== cora (Protein 4.1 homolog) in Drosophila melanogaster [Q9V8R9] ==

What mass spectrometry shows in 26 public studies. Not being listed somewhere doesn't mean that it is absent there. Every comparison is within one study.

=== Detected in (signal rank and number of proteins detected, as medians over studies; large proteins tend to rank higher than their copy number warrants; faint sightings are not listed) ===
• trachea: no. 65 of 700 (1 study)
• S2R+ cells: no. 300 of 4200 (1 study)
• whole body: no. 360 of 3100 (3 studies, 290 to 660)
• prepupa: no. 600 of 6900 (1 study)
• testis: no. 550 of 5700 (1 study)
• head: no. 500 of 4600 (4 studies, 98 to 680)
• flight muscle: no. 350 of 2200 (1 study)
• male accessory gland: no. 350 of 1500 (1 study)
• larva: no. 710 of 5100 (2 studies, 680 to 750)
• midgut: no. 470 of 1400 (3 studies, 290 to 720)
• S2 cells (Drosophila melanogaster with Cricket paralysis virus): no. 460 of 1400 (1 study)
• S2 cells: no. 560 of 1400 (1 study)
• female reproductive tract: no. 990 of 1700 (1 study)

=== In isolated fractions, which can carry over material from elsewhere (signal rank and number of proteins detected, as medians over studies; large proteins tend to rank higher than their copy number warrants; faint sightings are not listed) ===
• ovarian somatic cells, chromatin: no. 70 of 690 (1 study)
• brain, mitochondria: no. 120 of 2000 (1 study)
• L2-4 cells, final pellet: no. 370 of 3300 (1 study)
• S2 cells, lipid droplets: no. 1000 of 4100 (1 study)

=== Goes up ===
• P. entomophila infection (16 h) vs uninfected [dissected guts of adult female Drosophila melanogaster]: 1.7x (n=5)
• salm knockdown vs wild type [indirect flight muscles of adult Drosophila melanogaster]: 1.6x (n=2)

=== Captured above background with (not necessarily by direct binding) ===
• Golgi Mgat2-TurboID vs lacZ without TurboID [NeutrAvidin pull-downs of biotinylated proteins from fat body of Drosophila melanogaster larvae 6 h after wing imaginal disc ablation]: 10x (n=3)
• cytosolic V5-TurboID vs lacZ without TurboID [NeutrAvidin pull-downs of biotinylated proteins from fat body of Drosophila melanogaster larvae 6 h after wing imaginal disc ablation]: 66x (n=3)
• Golgi Mgat2-TurboID vs lacZ without TurboID [NeutrAvidin pull-downs of biotinylated proteins from fat body of Drosophila melanogaster larvae 0 h after wing imaginal disc ablation]: 8.6x (n=3)
• cytosolic V5-TurboID vs lacZ without TurboID [NeutrAvidin pull-downs of biotinylated proteins from fat body of Drosophila melanogaster larvae 0 h after wing imaginal disc ablation]: 91x (n=3); this study has 3 more such comparisons
• double-stranded ISD vs single-stranded ISD DNA [nucleic acid affinity pull-downs from lysates of Drosophila melanogaster S2 cells]: 3.6x (n=3)
• TurboID-Cmb vs control lacking Cmb [streptavidin pull-downs of the detergent-insoluble fraction from Drosophila S2 cells]: quantified only in TurboID-Cmb (n=3)
• dSTING-MiniTurbo pull-down vs EGFP control [streptavidin pull-downs of biotinylated proteins from Drosophila S2 cells]: 2.8x (n=6)